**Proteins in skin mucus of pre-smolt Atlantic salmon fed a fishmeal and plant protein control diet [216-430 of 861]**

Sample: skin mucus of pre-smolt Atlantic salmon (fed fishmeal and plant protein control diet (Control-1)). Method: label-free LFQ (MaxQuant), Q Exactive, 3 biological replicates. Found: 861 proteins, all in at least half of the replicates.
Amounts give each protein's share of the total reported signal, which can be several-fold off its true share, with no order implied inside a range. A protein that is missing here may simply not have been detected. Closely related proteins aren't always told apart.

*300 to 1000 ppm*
Gene or accession,Protein name
1433F,14-3-3 protein eta
1433Z,14-3-3 protein zeta
6PGD,"6-phosphogluconate dehydrogenase, decarboxylating"
A0A1S3KSB3,
A0A1S3LGR3,
A0A1S3MB10,
A0A1S3MIL1,
A0A1S3N1F6,
A0A1S3NA54,
A0A1S3ND94,
A0A1S3NDU2,
A0A1S3NDX3,
A0A1S3P0Z9,
A0A1S3P828,
A0A1S3PLM1,
A0A1S3PM55,
A0A1S3PNT7,
A0A1S3PVS4,
A0A1S3PXN0,
A0A1S3Q9J0,
A0A1S3QC23,
A0A1S3QDP9,
A0A1S3RA77,
A0A1S3RCE4,
A0A1S3RNQ5,
A0A1S3RNT8,
A0A1S3RZ87,
A0A1S3ST76,
A0A1S3SWQ6,
A0A1S3T1E0,
ahsg1,Alpha-2-HS-glycoprotein 1
AL7A1,Alpha-aminoadipic semialdehyde dehydrogenase
AMPB,Aminopeptidase B
ANXA3,Annexin
apobb.1,Apolipoprotein B-100 isoform X2
ARP2A,Actin-related protein 2
ARPC4,Actin-related protein 2/3 complex subunit 4
asl,Argininosuccinate lyase
B2m,Beta-2-microglobulin
B5X8A5,Costars family protein ABRACL
c9,Complement component C9
CNBP,Cellular nucleic acid-binding protein
cnp,"2',3'-cyclic-nucleotide 3'-phosphodiesterase"
cor1a,Coronin
coro1c,Coronin
cpne1,Copine-3
CYT,Cystatin
CYTB,Cystatin-B
DDX39,RNA helicase
EF1G,Elongation factor 1-gamma
EFHD2,EF-hand domain-containing protein D2
eno1b,phosphopyruvate hydratase
fabp3,"Fatty acid-binding protein, heart"
FHL2,Four and a half LIM domains protein 2
FKB10,peptidylprolyl isomerase
GBB1,Guanine nucleotide-binding protein G(I)/G(S)/G(T) subunit beta-1 isoform X1
GSTO1,Glutathione S-transferase omega
guk1,Guanylate kinase
H1B,Heterochromatin protein 1-binding protein 3
H2AZ,Histone H2A
hbb,Hemoglobin subunit beta
HBB1,Beta-globin
hspa8,Heat shock cognate 70 kDa protein
IF5A1,Eukaryotic translation initiation factor 5A
IMDH1,Inosine-5'-monophosphate dehydrogenase
lgals3b,Galectin
lmnb2,Lamin-B2
LOC100136353,Nucleoside diphosphate kinase
LOC100136420,Lysozyme g
LOC100136469,Anterior gradient-2-like protein 2
LOC100194650,60S ribosomal protein L36a
LOC100194668,T-complex protein 1 subunit gamma
LOC106560365,Desmoplakin isoform X1
LOC106561878,Bifunctional glutamate/proline--tRNA ligase
LOC106561958,Prothrombin
LOC106563307,Delta-aminolevulinic acid dehydratase
LOC106563593,H(+)-transporting two-sector ATPase
LOC106564005,"Actin, cytoplasmic 1-like"
LOC106564727,Calpain-9
LOC106564957,"Keratin, type I cytoskeletal 13"
LOC106564959,"Keratin, type I cytoskeletal 13"
LOC106566046,F-actin-capping protein subunit alpha
LOC106567888,Protein POF1B isoform X2
LOC106572634,Fibrous sheath CABYR-binding protein-like isoform X5
LOC106574225,Four and a half LIM domains protein 2-like
LOC106574437,Glycerol-3-phosphate dehydrogenase [NAD(+)]
LOC106576424,Myotrophin
LOC106576710,Uncharacterized protein
LOC106578170,Fibrinogen beta chain
LOC106578972,Myoferlin isoform X3
LOC106579217,"H1 histone family, member 0 like 1"
LOC106580446,Aminopeptidase W07G4.4
LOC106580784,14-3-3 protein epsilon
LOC106580849,Heterogeneous nuclear ribonucleoprotein L isoform X3
LOC106580854,Alpha-actinin-4 isoform X3
LOC106581054,T-complex protein 1 subunit zeta
LOC106581777,D-3-phosphoglycerate dehydrogenase
LOC106582140,Septin
LOC106583425,Ubiquitin carboxyl-terminal hydrolase
LOC106583606,"Keratin, type I cytoskeletal 18"
LOC106584419,C3 and PZP-like alpha-2-macroglobulin domain-containing protein 8 isoform X1
LOC106585049,Septin-2
LOC106585707,Annexin
LOC106586335,Isocitrate dehydrogenase [NADP]
LOC106586369,"60 kDa heat shock protein, mitochondrial"
LOC106586483,Plastin-2
LOC106586921,Tubulin alpha chain
LOC106588296,Cytosolic non-specific dipeptidase
LOC106588745,Programmed cell death 6-interacting protein
LOC106589883,Vinculin
LOC106592294,LOW QUALITY PROTEIN: TRPM8 channel-associated factor homolog
LOC106594613,Peptidyl-prolyl cis-trans isomerase
LOC106600981,LIM and SH3 domain protein 1
LOC106601040,Bryoporin isoform X1
LOC106603518,Clathrin heavy chain
LOC106604570,Calnexin
LOC106606097,RNA-binding protein cabeza
LOC106608112,Alpha-1-antitrypsin homolog
LOC106609359,Gelsolin
LOC106609915,Sialic acid synthase-like
LOC106610344,Caspase-6
LOC106611176,Proteasome subunit alpha type-6
LOC106612563,Glutathione S-transferase
LOC106612658,Phosphatidylinositol transfer protein alpha isoform
MDHM,Malate dehydrogenase
PGDH,15-hydroxyprostaglandin dehydrogenase [NAD(+)]
PGK,Phosphoglycerate kinase
pmm2,Phosphomannomutase
PSA1,Proteasome subunit alpha type
PSA3,Proteasome subunit alpha type
PSA7,Proteasome subunit alpha type
psat1,Phosphoserine aminotransferase
PUR9,Bifunctional purine biosynthesis protein ATIC
RABP,Cellular retinoic acid-binding protein
RAC1,small monomeric GTPase
RHOC,Rho-related GTP-binding protein RhoC
RL10A,Ribosomal protein
RL15,Ribosomal protein L15
RL19,Ribosomal protein L19
RL23,Large ribosomal subunit protein uL14
RL23A,Large ribosomal subunit protein uL23
RL26,ribosomal protein L26
RL27A,Large ribosomal subunit protein uL15
RL30,Large ribosomal subunit protein eL30
RL31,Large ribosomal subunit protein eL31
RL36,60S ribosomal protein L36
RL6,Large ribosomal subunit protein eL6
RL7,Large ribosomal subunit protein uL30
RLA1,Large ribosomal subunit protein P1
rpl12,Large ribosomal subunit protein uL11
rpl18a,Large ribosomal subunit protein eL20
rpl22,Large ribosomal subunit protein eL22
rpl28,Large ribosomal subunit protein eL28
rpl32,60S ribosomal protein L32
rpl34,Large ribosomal subunit protein eL34
rpl38,Large ribosomal subunit protein eL38
RPS18,Small ribosomal subunit protein uS13
rps25,40S ribosomal protein S25
RS17,Small ribosomal subunit protein eS17
RS23,Small ribosomal subunit protein uS12
RS3,DNA-(apurinic or apyrimidinic site) lyase
RS5,Small ribosomal subunit protein uS7
S10A1,Protein S100
S10A5,S100-A5
SOD1,Superoxide dismutase [Cu-Zn]
SYNC,"Asparagine--tRNA ligase, cytoplasmic"
TCPA,T-complex protein 1 subunit alpha
TCPB,T-complex protein 1 subunit beta
TCPD,T-complex protein 1 subunit delta
TCPQ,T-complex protein 1 subunit theta
TDX,thioredoxin-dependent peroxiredoxin
tfa,Serotransferrin
TPD54,Tumor protein D54
tstd1,Thiosulfate:glutathione sulfurtransferase
TYPH,Thymidine phosphorylase
VATB2,Vacuolar proton pump subunit B

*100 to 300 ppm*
Gene name,Description
A0A1S3SWA4,
aldh16a1,Aldehyde dehydrogenase family 16 member A1
cavin2,Caveolae-associated protein 2
CBX3,Chromobox protein homolog 3
cct7,T-complex protein 1 subunit eta
CIRBP,Cold-inducible RNA-binding protein
ezrb,Ezrin b
FBRL,rRNA 2'-O-methyltransferase fibrillarin
fgg,Fibrinogen gamma chain
fubp1,Far upstream element-binding protein 1 isoform X4
gdh2,Glutamate dehydrogenase
GFPT1,glutamine--fructose-6-phosphate transaminase (isomerizing)
GLNA,Glutamine synthetase
GMFB,Glia maturation factor
HINT1,Histidine triad nucleotide-binding protein 1
LOC106561813,Plakophilin-3 isoform X1
LOC106565426,Cathepsin Z
LOC106570460,Collagen alpha-2(I) chain isoform X3
LOC106572756,"Keratin, type I cytoskeletal 18"
LOC106577200,Non-selective voltage-gated ion channel VDAC2
LOC106592110,Far upstream element-binding protein 2 isoform X3
LOC106607754,Protein LEG1 homolog
LOC106613741,Cold-inducible RNA-binding protein B-like isoform X2
NAGAB,Alpha-galactosidase
pfn2a,Profilin
PP2AB,Serine/threonine-protein phosphatase
PSB2,Proteasome subunit beta
psmb3,Proteasome subunit beta
RL13A,Large ribosomal subunit protein uL13
rl37a,Large ribosomal subunit protein eL43
rps13,Small ribosomal subunit protein uS15
RS16,Small ribosomal subunit protein uS9
SFRS3,Serine/arginine-rich splicing factor 3-like
THIO,Thioredoxin
TPD52,Tumor protein D52
TWF1,Twinfilin-1
uap1l1,UDP-N-acetylhexosamine pyrophosphorylase-like protein 1 isoform X1
UB2L3,E2 ubiquitin-conjugating enzyme
UBIM,Ubiquitin-like protein FUBI